== Saccharomyces cerevisiae Small ribosomal subunit protein eS10A (RPS10A) ==

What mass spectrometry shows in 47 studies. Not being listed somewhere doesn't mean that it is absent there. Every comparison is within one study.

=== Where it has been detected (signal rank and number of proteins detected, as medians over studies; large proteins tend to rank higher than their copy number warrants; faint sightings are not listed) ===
- cultured cells  rank 180 of 3300 (37 studies, middle half 130 to 290)

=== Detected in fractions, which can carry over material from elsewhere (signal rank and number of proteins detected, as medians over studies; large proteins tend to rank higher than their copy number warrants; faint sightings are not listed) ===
- cultured cells, nucleus  rank 80 of 3400 (1 study)
- cultured cells, size-exclusion fraction 5 (high molecular weight)  rank 120 of 610 (1 study)
- cultured cells, size-exclusion fraction 6 (high molecular weight)  rank 120 of 580 (1 study)
- cultured cells, chromatin  rank 350 of 4300 (2 studies, 150 to 550)
- cultured cells, ribosomes  rank 530 of 1900 (1 study)

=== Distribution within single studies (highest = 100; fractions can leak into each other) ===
- fractions of cultured cells: 100 kDa filter retentate 100, 30 kDa filter retentate 8

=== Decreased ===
- two-compartment scale-down system with glucose gradients vs single well-mixed chemostat, in glucose-limited chemostat cultures of Saccharomyces cerevisiae CEN.PK113-7D: 2.4x (n=18)
- ethanol vs glucose as carbon source, wild type, in Saccharomyces cerevisiae cells: 2x (n=4)

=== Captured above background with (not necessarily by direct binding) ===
- Myc-tagged wild-type Stm1 pull-down vs control pull-down, in anti-Myc pull-downs from Saccharomyces cerevisiae cells: 5.7x (n=3)
- Myc-tagged N-terminal deletion Stm1 pull-down vs control pull-down, in anti-Myc pull-downs from Saccharomyces cerevisiae cells: 4.3x (n=3)
- FLAG-tagged Jlp2 pull-down vs HA-tagged Jlp2 control, in anti-FLAG pull-downs from Saccharomyces cerevisiae cells: 5.6x (n=4)

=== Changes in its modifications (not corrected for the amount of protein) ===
- T98 phosphorylation (Q08745): rapamycin for 1 h vs untreated, in npr1 deletion cells, in Saccharomyces cerevisiae cells grown in synthetic dextrose complete medium: 5.5x higher (n=3)
- T98 phosphorylation (Q08745): nitrogen starvation vs exponential growth, wild type, in Saccharomyces cerevisiae wild-type cells grown in synthetic dextrose complete medium: 13x higher (n=6)